Title: Ras-related protein Rab-1A (Rab1a) in Mesocricetus auratus

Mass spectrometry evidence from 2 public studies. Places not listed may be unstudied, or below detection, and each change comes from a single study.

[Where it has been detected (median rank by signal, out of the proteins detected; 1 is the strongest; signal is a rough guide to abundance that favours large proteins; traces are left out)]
- inferior colliculus [no. 290 of 5000 (1 study)]
- BHK-21 cells [no. 720 of 7000 (1 study)]

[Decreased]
- 4 °C cold exposure vs 37 °C [hamster BHK-21 fibroblast cells]: 1.4× (n=4)